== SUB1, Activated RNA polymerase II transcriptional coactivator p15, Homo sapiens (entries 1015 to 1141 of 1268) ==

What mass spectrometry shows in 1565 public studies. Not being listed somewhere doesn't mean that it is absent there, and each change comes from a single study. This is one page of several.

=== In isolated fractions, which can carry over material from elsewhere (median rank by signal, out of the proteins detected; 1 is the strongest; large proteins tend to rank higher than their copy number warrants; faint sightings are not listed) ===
  fibroblasts, mitochondria-enriched membranes [no. 800 of 3100 (1 study)]
  HBEC34-KT cells, culture medium [no. 1000 of 5000 (1 study)]
  PANC-1 cells, culture medium [no. 780 of 2800 (1 study)]
  HEK293T cells, extracellular vesicles [no. 980 of 4200 (1 study)]
  fibroblasts, nucleus [no. 1300 of 6600 (1 study)]
  iPSC-derived cardiac fibroblast matrix, decellularized extracellular matrix [no. 1200 of 5700 (1 study)]
  MDA-MB-231 cells, membranes [no. 1100 of 4300 (1 study)]
  16HBE14o- cells, microvesicles (Homo sapiens with Mycobacteroides abscessus) [no. 1200 of 4500 (1 study)]
  cerebral cortex, microvessels [no. 1400 of 6100 (1 study)]
  neuroblastoma xenograft, plasma membrane [no. 1200 of 4500 (1 study)]
  fibroblasts, nucleus (Homo sapiens with Murine respirovirus) [no. 1500 of 6600 (1 study)]
  foreskin fibroblasts, nucleus [no. 1300 of 4500 (1 study)]
  HEK293T cells, microsomes [no. 1600 of 6400 (1 study)]
  IMR-90 cells, insoluble fraction [no. 2000 of 7300 (1 study)]
  IMR-90 cells, soluble fraction [no. 2100 of 7100 (1 study)]

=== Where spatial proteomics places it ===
  nucleus [NCI-H1568 cells, NCI-H1975 cells, NCI-H2009 cells, THP-1 cells, HCT116 cells]
  cytosol (UniProt gives nucleus) [U2OS cells, SGBS preadipocytes, CFBE41o- cells, A549 cells]

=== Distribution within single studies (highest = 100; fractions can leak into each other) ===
  haematopoietic and lymphoid cancer cell lines 100, prostate cancer cell lines 63, kidney cancer cell lines 56, breast cancer cell lines 55, down to bone cancer cell lines 31
  HCC70 cells 100, HCC1187 cells 66, HCC1937 cells 65, BT-549 cells 64, down to LCC2 cells 43
  SD-1 cells 100, NB4 cells 69, MOLM-13 cells 63, PL-21 cells 62, down to HL-60 cells 23
  fractions of trophectoderm stem cells: whole 100, nanovesicles 24
  Jurkat cells 100, SK-N-AS cells 55, CAL-33 cells 51, HEK293T cells 41
  U2OS cells 100, HEK293T cells 69, HCT116 cells 66, RPE1 cells 40
  HepG2 cells 100, Hep3B cells 87, SNU-182 cells 73, PH5CH hepatocytes 61, down to HLF cells 35
  NCI-H2030 cells 100, A431 cells 89, K562 cells 84, Jurkat cells 78, down to SK-MEL-2 cells 27
  MM.1S cells extracellular vesicles 100, U266 cells extracellular vesicles 27, H929 cells extracellular vesicles 13
  Panc 10.05 cells 100, AsPC-1 cells 46, HPAC cells 46, SW1990 cells 30, down to MIA PaCa-2 cells 24
  HepG2 cells 100, Hep3B cells 87, SNU-182 cells 73, PH5CM-LTb1 cells 61, down to HLF cells 35
  NCI-H23 cells culture medium 100, NCI-H1437 cells culture medium 34, NCI-H1975 cells culture medium 28
  GIN28 cells membranes 100, GIN8 cells membranes 61, astrocytes membranes 40, GIN31 cells membranes 36
  KURAMOCHI cells 100, OVSAHO cells 47, SK-OV-3 cells 44, JHOC-5 cells 43, down to NIH:OVCAR-3 cells 28
  fractions of DiFi cells: non-vesicular fraction 100, heavy extracellular vesicles 23
  NOMO-1 cells 100, K562 cells 68, MOLM-16 cells 43
  BT-549 cells 100, MCF10A cells 63, MDA-MB-231 cells 41
  fractions of MDA-MB-231 cells: small extracellular vesicles 100, large extracellular vesicles 50, blebbisomes 20, motile vesicles 14

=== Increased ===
  vemurafenib (24 h) vs untreated [human A375 melanoma cells]: 1.7× (n=3)
  Crohn's disease affected area vs control [ascending colon biopsies from pediatric patients]: 1.5× (n=32)
  ulcerative colitis affected area vs control [ascending colon biopsies from pediatric patients]: 1.8× (n=30)
  BT-549 triple-negative breast cancer cells vs non-tumorigenic MCF-10A cells [human BT-549 breast cancer cells vs human MCF-10A breast epithelial cells]: 1.6× (n=9)
  SARS-CoV-2 infection (24 h) vs mock [human Calu-3 cells]: 2× (n=3)
  cortical organoids (IDMA medium) vs undifferentiated iPSCs [10-week cortical organoids differentiated from human induced pluripotent stem cells vs human induced pluripotent stem cells (UCLiOO017-A-1 line)]: 1.5× (n=3)
  eosinophilic esophagitis vs healthy control [esophageal epithelial biopsies from adults]: 2.1× (n=10)
  5 µM FRB56 vs untreated [patient-derived GNS166 glioma stem cells cultured as adherent neural stem cell cultures]: 1.6× (n=4)
  YRDC knockdown vs control knockdown, both in high threonine medium [human GSC456 glioblastoma stem cells]: 1.4× (n=4)
  Barth syndrome vs non-failing donors [left ventricular heart tissue of humans]: 1.6× (n=13)
  chronic heat stress 39 °C for 4 days vs 37 °C, Hsp90α knockout [human HEK293T cells]: 1.6× (n=3)
  day 11 vs day 7 of culture [human hematopoietic stem cells cultured ex vivo]: 2× (n=4)
  HNF4A DNA-binding domain deletion vs wild type, at day 9 [hepatic progenitor cells (day 9 of differentiation) derived from human embryonic stem cells]: 2.2× (n=4)
  HNF4A DNA-binding domain deletion vs wild type, at day 16 [immature hepatocytes (day 16 of differentiation) derived from human embryonic stem cells]: 2.1× (n=4)
  sodium butyrate (0.5 mM, 5 days) vs undifferentiated [human HL-60 clone 15 cells]: 1.5× (n=4)
  sodium butyrate plus IL-5 (5 days) vs undifferentiated [human HL-60 clone 15 cells]: 1.6× (n=4)
  Zika virus infection vs mock, in empty-vector control cells [human Huh7.5 hepatoma cells transduced with lentivirus]: 2.7× (n=4)
  dengue virus 2 infection vs mock, in empty-vector control cells [human Huh7.5 hepatoma cells transduced with lentivirus]: 1.9× (n=5)
  differentiation time point 10 vs time point 1 [human iPSC-derived NGN2-induced glutamatergic neurons]: 2.3× (n=2)
  FAM134C-GFP rescue vs double knockout without rescue [human H9 embryonic stem cell-derived induced neurons at day 12 of differentiation]: 1.7× (n=3)
  aneurysm tissue without thrombus vs control aorta [infrarenal abdominal aorta tissue from human adults]: 2.1× (n=5)
  lesional vs non-lesional skin of psoriasis patients [laser-microdissected inner epidermis (excluding stratum corneum) of human skin biopsies]: 2× (n=8)
  lesional psoriasis skin vs healthy control skin [laser-microdissected inner epidermis (excluding stratum corneum) of human skin biopsies]: 2.7× (n=8)
  JC polyomavirus infection (day 21) vs mock infection [small extracellular vesicles from the supernatant of human iPSC-derived astrocytes]: 3.4× (n=4)
  JC polyomavirus infection (day 28) vs mock infection [small extracellular vesicles from the supernatant of human iPSC-derived astrocytes]: 4.9× (n=4)
  hepatocellular carcinoma tumor vs adjacent non-tumor tissue [liver tissue from patients with hepatocellular carcinoma]: 2.1× (n=124)
  hepatocellular carcinoma tumor vs matched adjacent non-tumor tissue [liver tissue of hepatocellular carcinoma patients]: 2.1× (n=8)
  lymphocyte-rich hepatocellular carcinoma vs adjacent normal tissue [formalin-fixed paraffin-embedded liver tissue from patients with hepatocellular carcinoma]: 1.6× (n=13)
  severe alcohol-related hepatitis vs healthy liver [RIPA-soluble protein fraction of human liver tissue]: 2× (n=11)
  severe alcohol-related hepatitis vs alcohol-related cirrhosis [RIPA-soluble protein fraction of human liver tissue]: 1.6× (n=12)
  severe alcohol-related hepatitis vs healthy liver [RIPA-insoluble protein fraction of human liver tissue]: 3× (n=11)
  co-culture with neural progenitor cells vs spheroids alone [human MCF-7 breast cancer cells FACS-sorted from 3D spheroids]: 1.7× (n=4)
  tamoxifen-resistant (TAMR) vs parental, both serum-starved and unstimulated [human MCF7 breast cancer cells]: 1.6× (n=3)
  E14 (1 µM, 18 h) vs DMSO [human MM.1S multiple myeloma cells]: 1.6× (n=4)
  acinar cell carcinoma vs normal [formalin-fixed paraffin-embedded pancreas tissue from people]: 1.5× (n=9)
  pancreatoblastoma vs normal [formalin-fixed paraffin-embedded pancreas tissue from people]: 1.7× (n=9)
  lesional vs normally looking skin of psoriasis patients [skin biopsies of human volunteers and psoriasis patients]: 1.6× (n=5)
  500 nM decitabine vs untreated [human SKOV3-IP1 ovarian cancer cells]: 1.5× (n=3)
  FB23-2 (8 µM, 24 h) vs DMSO [patient-derived SU-DIPGXIII diffuse midline glioma cells]: 1.6× (n=3)
  SW620 vs SW480 cells [human SW620 colorectal adenocarcinoma cells vs human SW480 colorectal adenocarcinoma cells]: 1.7× (n=3)
  Semliki Forest virus infection vs mock [human THP-1 cells]: 1.5× (n=4)
  etoposide-resistant WERI-ETOR vs parental WERI-RB1 [human WERI-RB1 retinoblastoma cells]: 1.7× (n=5)

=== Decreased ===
  EBV infection (4 days) vs uninfected [primary B cells isolated from human peripheral blood and cultured]: 1.7× (n=3)
  EBV infection (7 days) vs uninfected [primary B cells isolated from human peripheral blood and cultured]: 1.4× (n=3)
  50 µM morphine (24 h) vs untreated [extracellular vesicles released by primary human brain microvascular endothelial cells grown in culture]: 1.6× (n=3)
  96 h after BCR stimulation vs before stimulation [primary chronic lymphocytic leukemia B cells from peripheral blood of patients, cultured ex vivo]: 1.6× (n=6)
  neurons vs neural progenitor cells [cortical neurons differentiated from human induced pluripotent stem cells vs neural progenitor cells differentiated from human induced pluripotent stem cells]: 1.7× (n=6)
  STM METTL3 inhibitor vs DMSO [cultured human cells]: 1.6× (n=4)
  conversion into adipocyte-like cells vs non-converted fibroblasts [normal human dermal fibroblasts cultured in vitro]: 1.7× (n=6)
  90 days of differentiation vs undifferentiated stem cells [human neocortex-derived neuroepithelial stem cell cultures]: 1.6× (n=3)
  cAmbly vs untreated [human SH-SY5Y cells differentiated into sensory-like neurons]: 1.7× (n=5)
  LYSET knockout vs wild type [lysosomes purified from human HEK293T cells]: 2.2× (n=3)
  day 20 of HC3X differentiation vs day 0 undifferentiated [human induced pluripotent stem cells undergoing hepatogenic differentiation]: 1.8× (n=4)
  Torin2 (24 h) vs DMSO [human HMC3 microglial cells]: 1.6× (n=3)
  miR-940 overexpression vs control pre-miR transfection [human HT-1080 fibrosarcoma cells]: 1.5× (n=4)
  25 µM mitragynine (24 h) vs DMSO vehicle [human HT-29 colorectal adenocarcinoma cells]: 2× (n=5)
  50 µM mitragynine (24 h) vs DMSO vehicle [human HT-29 colorectal adenocarcinoma cells]: 1.8× (n=5)
  poliovirus (3 h) vs mock [polysomes isolated from human Huh7 cells]: 2.2× (n=3)
  induced hepatocytes vs iPSCs, both control [induced hepatocytes differentiated from human iPSCs in culture vs human induced pluripotent stem cells]: 1.8× (n=5)
  Ngn2-induced neurons (18 days) vs hiPSCs [human hiPSC-derived Ngn2-induced neurons vs human hiPSCs]: 1.8× (n=2)
  day 1 vs day 0 of neuronal differentiation [H9 human embryonic stem cells differentiating into induced neurons by NGN2 induction]: 3.2× (n=2)
  day 2 vs day 0 of neuronal differentiation [H9 human embryonic stem cells differentiating into induced neurons by NGN2 induction]: 3× (n=2)
  day 4 vs day 0 of neuronal differentiation [H9 human embryonic stem cells differentiating into induced neurons by NGN2 induction]: 2.6× (n=2)
  day 6 vs day 0 of neuronal differentiation [H9 human embryonic stem cells differentiating into induced neurons by NGN2 induction]: 3.1× (n=2); this study has 4 more such comparisons
  9 days of differentiation vs undifferentiated iPSCs [human iPSC-derived NGN2-induced glial-free excitatory neurons (igNeurons) differentiated from iPSCs]: 1.6× (n=3)
  day 40 neurons vs undifferentiated iPSCs [human iPSC-derived NGN2-induced glial-free excitatory neurons (igNeurons) differentiated from iPSCs]: 2.8× (n=3)
  day 21 of neuronal differentiation vs undifferentiated iPSCs [human KOLF2.1J iPSCs differentiated into neurons in culture]: 1.7× (n=5)
  day 5 vs day 0 of doxycycline-induced NGN3 differentiation [human NGN3-inducible iPSC-derived neurons (NGN3m line) differentiated in culture]: 1.9× (n=3)
  day 5 vs day 3 of doxycycline-induced NGN3 differentiation [human NGN3-inducible iPSC-derived neurons (NGN3m line) differentiated in culture]: 2.4× (n=3)
  day 7 of differentiation vs day 0 iPSCs [human Ff-I01 iPSCs differentiated into hepatocyte-like cells in 2D culture]: 1.7× (n=3)
  day 9 of differentiation vs day 0 iPSCs [human Ff-I01 iPSCs differentiated into hepatocyte-like cells in 2D culture]: 1.7× (n=3)
  day 11 of differentiation vs day 0 iPSCs [human Ff-I01 iPSCs differentiated into hepatocyte-like cells in 2D culture]: 1.9× (n=3)
  day 13 of differentiation vs day 0 iPSCs [human Ff-I01 iPSCs differentiated into hepatocyte-like cells in 2D culture]: 2.9× (n=3); this study has 2 more such comparisons
  ATP6V1E1 knockdown vs non-targeting control [lysosomes isolated by Lyso-IP from human K562 CRISPRi cells (total lysosomal extract)]: 1.8× (n=3)
  differentiation day 4 (96 h) vs proliferating myoblasts (day -1) [immortalized human KM155C25 skeletal muscle satellite cells]: 1.3× (n=3)
  M1 macrophages vs monocytes [monocyte-derived myeloid cells from healthy human blood donors vs monocytes from healthy human blood donors]: 2.2× (n=3)
  M2 macrophages vs monocytes [monocyte-derived myeloid cells from healthy human blood donors vs monocytes from healthy human blood donors]: 2.4× (n=3)
  cisplatin-resistant vs cisplatin-sensitive [human MDA-MB-231 triple-negative breast cancer cells]: 1.7× (n=3)
  palbociclib (7 days) vs DMSO, in serum-containing medium [human MDA-MB-231 breast cancer cells]: 1.9× (n=2)
  palbociclib (7 days) vs DMSO, serum-free medium for the last 24 h [human MDA-MB-231 breast cancer cells]: 1.5× (n=3)
  MDA-MB-231 triple-negative breast cancer cells vs non-tumorigenic MCF-10A cells [human MDA-MB-231 breast cancer cells vs human MCF-10A breast epithelial cells]: 1.5× (n=9)
  CAF-induced MDSC vs immature dendritic cells [monocyte-derived myeloid cells from healthy human blood donors]: 1.7× (n=3)
  SETDB1 knockdown vs control siRNA, both with TGFb1 [conditioned medium of immortalized Duchenne muscular dystrophy human myotubes]: 6.2× (n=3)
  500 nM brequinar (7 days) vs DMSO [human PaTu-8902 pancreatic cancer cells]: 1.5× (n=3)
  PC3 prostate cancer cells vs benign RWPE-1 cells, both in MEM [human PC3 prostate cancer cells vs human RWPE-1 benign prostate epithelial cells]: 1.6× (n=3)
  day 18 vs day 0 of neuronal induction, 2D culture [human ReNcell neural stem cells differentiated into neurons]: 1.4× (n=2)
  day 8 vs day 0 of neuronal induction, 3D culture [human ReNcell neural stem cells differentiated into neurons]: 1.6× (n=2)
  day 18 vs day 0 of neuronal induction, 3D culture [human ReNcell neural stem cells differentiated into neurons]: 1.7× (n=2)
  FT671 vs DMSO, undifferentiated [human SH-SY5Y neuroblastoma cells]: 2.1× (n=3)
  retinoic acid in 10% FBS for 6 days vs undifferentiated [human SH-SY5Y neuroblastoma cells]: 3.5× (n=3)
  retinoic acid then retinoic acid plus TPA in 10% FBS for 6 days vs undifferentiated [human SH-SY5Y neuroblastoma cells]: 3× (n=3)
  retinoic acid in 3% FBS for 6 days vs undifferentiated [human SH-SY5Y neuroblastoma cells]: 1.9× (n=3)